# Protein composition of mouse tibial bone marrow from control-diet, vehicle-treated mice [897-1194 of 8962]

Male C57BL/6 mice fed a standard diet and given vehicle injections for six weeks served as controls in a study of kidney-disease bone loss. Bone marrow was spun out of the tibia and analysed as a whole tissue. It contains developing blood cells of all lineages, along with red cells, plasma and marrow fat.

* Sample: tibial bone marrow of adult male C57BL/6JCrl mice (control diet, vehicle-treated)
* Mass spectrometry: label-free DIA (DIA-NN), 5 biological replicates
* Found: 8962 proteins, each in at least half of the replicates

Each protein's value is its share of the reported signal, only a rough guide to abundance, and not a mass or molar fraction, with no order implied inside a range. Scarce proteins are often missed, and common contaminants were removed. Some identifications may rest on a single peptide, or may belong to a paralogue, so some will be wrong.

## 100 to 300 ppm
* Abce1 – ATP-binding cassette sub-family E member 1
* Acly – ATP-citrate synthase
* Alas2 – 5-aminolevulinate synthase, erythroid-specific, mitochondrial
* Ap2a2 – AP-2 complex subunit alpha-2
* Atp5f1e – ATP synthase F(1) complex subunit epsilon, mitochondrial
* Cbx5 – Chromobox protein homolog 5
* Ces2g – Carboxylic ester hydrolase
* Ddx1 – ATP-dependent RNA helicase DDX1
* Eif6 – Eukaryotic translation initiation factor 6
* Esyt1 – Extended synaptotagmin-1
* Gimap4 – GTPase IMAP family member 4
* Hars1 – Histidine--tRNA ligase, cytoplasmic
* Itga2b – Integrin alpha-IIb
* Metap2 – Methionine aminopeptidase 2
* Mlec – Malectin
* Nbeal2 – Neurobeachin-like protein 2
* Ncf4 – Neutrophil cytosol factor 4
* Ndufb11 – NADH dehydrogenase [ubiquinone] 1 beta subcomplex subunit 11, mitochondrial
* Pds5b – PDS5 cohesin associated factor B
* Pfkm – ATP-dependent 6-phosphofructokinase, muscle type
* Pld3 – 5'-3' exonuclease PLD3
* Psmd1 – 26S proteasome non-ATPase regulatory subunit 1
* Rcc1 – Rcc1 protein
* Slc25a11 – Mitochondrial 2-oxoglutarate/malate carrier protein
* Snca – Alpha-synuclein
* Sucla2 – Succinate--CoA ligase [ADP-forming] subunit beta, mitochondrial
* Tcea1 – Transcription elongation factor A protein 1
* Tmed9 – Transmembrane emp24 domain-containing protein 9
* Top1 – DNA topoisomerase 1
* Top2a – DNA topoisomerase 2-alpha
* Vapa – Vesicle-associated membrane protein-associated protein A

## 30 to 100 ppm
* Aaas – Aladin
* Acads – Short-chain specific acyl-CoA dehydrogenase, mitochondrial
* Acot7 – Acyl-CoA thioesterase 7
* Acsl1 – Long-chain-fatty-acid--CoA ligase 1
* Ada – Adenosine deaminase
* Adh5 – Alcohol dehydrogenase class-3
* Adsl – Adenylosuccinate lyase
* Adss1 – Adenylosuccinate synthetase isozyme 1
* Adss2 – Adenylosuccinate synthetase isozyme 2
* Agk – Acylglycerol kinase, mitochondrial
* Ahsa1 – Activator of 90 kDa heat shock protein ATPase homolog 1
* Ak3 – GTP:AMP phosphotransferase AK3, mitochondrial
* Aldh1a1 – Aldehyde dehydrogenase 1A1
* Alox15 – Polyunsaturated fatty acid lipoxygenase ALOX15
* Ank1 – Ankyrin-1
* Anxa7 – Annexin A7
* Ap1b1 – AP-1 complex subunit beta-1
* Ap1m1 – AP-1 complex subunit mu-1
* Ap2a1 – AP-2 complex subunit alpha-1
* Apbb1ip – Amyloid beta A4 precursor protein-binding family B member 1-interacting protein
* Apeh – Acylamino-acid-releasing enzyme
* Apoe – Apolipoprotein E
* Aprt – Adenine phosphoribosyltransferase
* Arcn1 – Coatomer subunit delta
* Arpc5l – Actin-related protein 2/3 complex subunit 5-like protein
* Atg2a – Autophagy-related protein 2 homolog A
* Atp5mj – ATP synthase F(0) complex subunit j, mitochondrial
* Atp6v1e1 – V-type proton ATPase subunit E 1
* Bola2 – BolA-like protein 2
* Bub3 – Mitotic checkpoint protein BUB3
* Cacybp – Calcyclin-binding protein
* Cand1 – Cullin-associated NEDD8-dissociated protein 1
* Cars1 – Cysteine--tRNA ligase, cytoplasmic
* Casq1 – Calsequestrin-1
* Cbx3 – Chromobox protein homolog 3
* Cdv3 – Protein CDV3
* Celf2 – CUGBP Elav-like family member 2
* Chmp2a – Charged multivesicular body protein 2a
* Cisd2 – CDGSH iron-sulfur domain-containing protein 2
* Ckap5 – Cytoskeleton associated protein 5
* Ckmt2 – Creatine kinase S-type, mitochondrial
* Clic4 – Chloride intracellular channel protein 4
* Clu – Clusterin
* Cnp – 2',3'-cyclic-nucleotide 3'-phosphodiesterase
* Copb1 – Coatomer subunit beta
* Cops3 – COP9 signalosome complex subunit 3
* Coro1c – Coronin-1C
* Coro7 – Coronin-7
* Creg1 – Protein CREG1
* Cstb – Cystatin-B
* Ctnnbl1 – Beta-catenin-like protein 1
* Ctss – Cathepsin S
* Dctn2 – Dynactin subunit 2
* Ddb1 – DNA damage-binding protein 1
* Ddx17 – Probable ATP-dependent RNA helicase DDX17
* Ddx52 – Probable ATP-dependent RNA helicase DDX52
* Dhfr – Dihydrofolate reductase
* Dhrs4 – Dehydrogenase/reductase SDR family member 4
* Dnaja2 – DnaJ homolog subfamily A member 2
* Dnajc9 – DnaJ homolog subfamily C member 9
* Dnm3 – Dynamin-3
* Dock2 – Dedicator of cytokinesis protein 2
* Dpp3 – Dipeptidyl peptidase 3
* Dpysl3 – Dihydropyrimidinase-like 3
* Dtymk – Thymidylate kinase
* Dync1h1 – Cytoplasmic dynein 1 heavy chain 1
* Eci1 – Enoyl-CoA delta isomerase 1, mitochondrial
* Eftud2 – 116 kDa U5 small nuclear ribonucleoprotein component
* Eif3d – Eukaryotic translation initiation factor 3 subunit D
* Eif3h – Eukaryotic translation initiation factor 3 subunit H
* Eif3j1/Eif3j2 – Eukaryotic translation initiation factor 3 subunit J-A
* Eif3m – Eukaryotic translation initiation factor 3 subunit M
* Eif4g1 – Eukaryotic translation initiation factor 4 gamma 1
* Eloc – Elongin-C
* Epb41 – Protein 4.1
* Ewsr1 – RNA-binding protein EWS
* Fam20b – Glycosaminoglycan xylosylkinase
* Farsa – Phenylalanine--tRNA ligase alpha subunit
* Farsb – Phenylalanine--tRNA ligase beta subunit
* Fasn – Fatty acid synthase
* Fech – Ferrochelatase, mitochondrial
* Fhl1 – Four and a half LIM domains 1
* Fkbp2 – Peptidyl-prolyl cis-trans isomerase FKBP2
* Fn1 – Fibronectin
* Fubp1 – Far upstream element (FUSE) binding protein 1
* Fxr1 – RNA-binding protein FXR1
* Gart – Trifunctional purine biosynthetic protein adenosine-3
* Gca – Grancalcin
* Glb1 – Beta-galactosidase
* Glrx5 – Glutaredoxin-related protein 5, mitochondrial
* Gls – Glutaminase kidney isoform, mitochondrial
* Gnb1 – Guanine nucleotide-binding protein G(I)/G(S)/G(T) subunit beta-1
* Gpx4 – Phospholipid hydroperoxide glutathione peroxidase GPX4
* Gusb – Beta-glucuronidase
* H2bc21 – Histone H2B type 2-E
* Hars2 – Histidine--tRNA ligase, mitochondrial
* Hk1 – Hexokinase-1
* Hk2 – Hexokinase-2
* Hmga1 – High mobility group protein HMG-I/HMG-Y
* Hnrnpdl – Heterogeneous nuclear ribonucleoprotein D-like
* Hnrnpr – Heterogeneous nuclear ribonucleoprotein R
* Hnrnpul1 – Heterogeneous nuclear ribonucleoprotein U-like protein 1
* Hpcal1 – Hippocalcin-like protein 1
* Hsd17b10 – 17beta-estradiol 17-dehydrogenase
* Hsd17b11 – Estradiol 17-beta-dehydrogenase 11
* Hsd17b4 – Peroxisomal multifunctional enzyme type 2
* Hyou1 – Hypoxia up-regulated protein 1
* Idh3g – Isocitrate dehydrogenase [NAD] subunit gamma 1, mitochondrial
* Ikzf1 – IKAROS family zinc finger 1
* Il16 – Pro-interleukin-16
* Ilf2 – Interleukin enhancer-binding factor 2
* Immt – MICOS complex subunit Mic60
* Irf2bp2 – Interferon regulatory factor 2-binding protein 2
* Irgq – Immunity-related GTPase family Q protein
* Itga4 – Alpha-4 integrin
* Kif2a – Kinesin-like protein KIF2A
* Kif5b – Kinesin-1 heavy chain
* Kpna4 – Karyopherin subunit alpha 4
* Krr1 – KRR1 small subunit processome component homolog
* Lap3 – Cytosol aminopeptidase
* Lbp – Lipopolysaccharide-binding protein
* Lcp2 – Lymphocyte cytosolic protein 2
* Lig1 – DNA ligase
* Lims1 – LIM and senescent cell antigen-like-containing domain protein 1
* Lman1 – Protein ERGIC-53
* Lrba – LPS-responsive beige-like anchor
* Lsm3 – U6 snRNA-associated Sm-like protein LSm3
* M6pr – Cation-dependent mannose-6-phosphate receptor
* Magoh – Protein mago nashi homolog
* Man2b1 – Lysosomal alpha-mannosidase
* Map2k1 – Dual specificity mitogen-activated protein kinase kinase 1
* Map2k2 – Dual specificity mitogen-activated protein kinase kinase 2
* Mapre1 – Microtubule-associated protein RP/EB family member 1
* Mat2a – S-adenosylmethionine synthase isoform type-2
* Matr3 – Matrin-3
* Mcpt8 – Mast cell protease 8
* Me2 – NAD-dependent malic enzyme, mitochondrial
* Mpp1 – 55 kDa erythrocyte membrane protein
* Mpst – 3-mercaptopyruvate sulfurtransferase
* Msra – Mitochondrial peptide methionine sulfoxide reductase
* Mta1 – Metastasis-associated protein MTA1
* Mtarc2 – Mitochondrial amidoxime reducing component 2
* Mylk – Myosin light chain kinase, smooth muscle
* Myo1f – Myosin IF
* Nans – N-acetylneuraminate-9-phosphate synthase
* Nap1l4 – Nucleosome assembly protein 1-like 4
* Napsa – Napsin-A
* Neb – Nebulin
* Niban1 – Protein Niban 1
* Nipsnap2 – Protein NipSnap homolog 2
* Nmral1 – NmrA-like family domain-containing protein 1
* Nop53 – Ribosome biogenesis protein NOP53
* Nop56 – Nucleolar protein 56
* Nop58 – Nucleolar protein 58
* Nucks1 – Nuclear ubiquitous casein and cyclin-dependent kinase substrate 1
* Nudc – Nuclear migration protein nudC
* Nudt21 – Cleavage and polyadenylation specificity factor subunit 5
* Oat – Ornithine aminotransferase, mitochondrial
* Padi4 – Protein-arginine deiminase type-4
* Pafah1b2 – Platelet-activating factor acetylhydrolase IB subunit alpha2
* Parp1 – Poly [ADP-ribose] polymerase
* Pck2 – Phosphoenolpyruvate carboxykinase [GTP], mitochondrial
* Pdcd10 – Programmed cell death protein 10
* Pdcd6ip – Programmed cell death 6-interacting protein
* Pdha1 – Pyruvate dehydrogenase E1 component subunit alpha, somatic form, mitochondrial
* Pgp – Glycerol-3-phosphate phosphatase
* Pklr – Pyruvate kinase
* Plcg2 – 1-phosphatidylinositol 4,5-bisphosphate phosphodiesterase gamma-2
* Plekho1 – Pleckstrin homology domain-containing family O member 1
* Pmpca – Mitochondrial-processing peptidase subunit alpha
* Por – NADPH--cytochrome P450 reductase
* Ppat – Amidophosphoribosyltransferase
* Prep – Prolyl endopeptidase
* Prim1 – DNA primase small subunit
* Prkar1a – cAMP-dependent protein kinase type I-alpha regulatory subunit
* Prkcd – Protein kinase C delta type
* Prmt1 – Protein arginine N-methyltransferase 1
* Prpf8 – Pre-mRNA-processing-splicing factor 8
* Psmb7 – Proteasome subunit beta type-7
* Psmb8 – Proteasome subunit beta type-8
* Psmc5 – 26S proteasome regulatory subunit 8
* Psmc6 – 26S proteasome regulatory subunit 10B
* Psmd6 – 26S proteasome non-ATPase regulatory subunit 6
* Psme3 – Proteasome activator complex subunit 3
* Ptbp2 – Polypyrimidine tract-binding protein 2
* Ptgr1 – Prostaglandin reductase 1
* Pycard – Apoptosis-associated speck-like protein containing a CARD
* Rab14 – Ras-related protein Rab-14
* Rab2a – Ras-related protein Rab-2A
* Rab3d – Ras-related protein Rab-3D
* Rab8b – Ras-related protein Rab-8B
* Rbm39 – RNA-binding protein 39
* Rdx – Radixin
* Riox1 – Ribosomal oxygenase 1
* Rnps1 – RNA-binding protein with serine-rich domain 1
* Rpa2 – Replication protein A 32 kDa subunit
* Rpia – Ribose-5-phosphate isomerase
* Rpl22l1 – Ribosomal protein eL22-like 1
* Rps6ka1 – Ribosomal protein S6 kinase
* Rtcb – RNA-splicing ligase RtcB homolog
* Rtn4 – Reticulon-4
* Ruvbl2 – RuvB-like 2
* S100a10 – Protein S100-A10
* Sae1 – SUMO-activating enzyme subunit 1
* Safb – Scaffold attachment factor B1
* Sbds – Ribosome maturation protein SBDS
* Sec61a1 – Protein transport protein Sec61 subunit alpha isoform 1
* Sec61b – Protein transport protein Sec61 subunit beta
* Septin6 – Septin-6
* Septin9 – Septin-9
* Serpinc1 – Antithrombin-III
* Serpinh1 – Serpin H1
* Sf1 – Splicing factor 1
* Sf3a1 – Splicing factor 3A subunit 1
* Sf3a3 – Splicing factor 3A subunit 3
* Sf3b2 – Splicing factor 3B subunit 2
* Sf3b3 – Splicing factor 3B subunit 3
* Skp1 – S-phase kinase-associated protein 1
* Slc14a1 – Urea transporter 1
* Slc16a1 – Monocarboxylate transporter 1
* Smarca5 – SWI/SNF-related matrix-associated actin-dependent regulator of chromatin subfamily A member 5
* Smc4 – Structural maintenance of chromosomes protein 4
* Snrnp200 – U5 small nuclear ribonucleoprotein 200 kDa helicase
* Snrpa1 – U2 small nuclear ribonucleoprotein A'
* Snu13 – NHP2-like protein 1
* Snx2 – Sorting nexin-2
* Sod2 – Superoxide dismutase [Mn], mitochondrial
* Sp100 – Nuclear antigen Sp100
* Spcs1 – Signal peptidase complex subunit 1
* Spcs3 – Signal peptidase complex subunit 3
* Spn – Leukosialin
* Srl – Sarcalumenin
* Srrt – Serrate RNA effector molecule homolog
* Srsf5 – Serine/arginine-rich splicing factor 5
* Ssr4 – Translocon-associated protein subunit delta
* Stat1 – Signal transducer and activator of transcription
* Strap – Serine-threonine kinase receptor-associated protein
* Supt16 – FACT complex subunit
* Swap70 – Switch-associated protein 70
* Syne1 – Spectrin repeat containing, nuclear envelope 1
* Sytl1 – Synaptotagmin-like 1
* Tapbp – Tapasin
* Tbca – Tubulin-specific chaperone A
* Tbcb – Tubulin-folding cofactor B
* Tbxas1 – Thromboxane-A synthase
* Tcof1 – Treacle ribosome biogenesis factor 1
* Thoc5 – THO complex subunit 5 homolog
* Thrap3 – Thyroid hormone receptor-associated protein 3
* Tmod3 – Tropomodulin-3
* Tpd52l2 – Tumor protein D54
* Trnt1 – CCA tRNA nucleotidyltransferase 1, mitochondrial
* Tsn – Translin
* Tubb2b – Tubulin beta-2B chain
* Twf1 – Twinfilin-1
* Uba2 – SUMO-activating enzyme subunit 2
* Ube2m – NEDD8-conjugating enzyme Ubc12
* Ubfd1 – Ubiquitin domain-containing protein UBFD1
* Usp9x – Ubiquitin carboxyl-terminal hydrolase 9X
* Vasp – Vasodilator-stimulated phosphoprotein
* Vps29 – Vacuolar protein sorting-associated protein 29
* Vps35 – Vacuolar protein sorting-associated protein 35
* Vps4b – Vacuolar protein sorting-associated protein 4B
* Washc4 – WASH complex subunit 4
* Xpo1 – Exportin-1
* Yars1 – Tyrosine--tRNA ligase
* Ybx3 – Y-box-binding protein 3
* Yme1l1 – ATP-dependent zinc metalloprotease YME1L1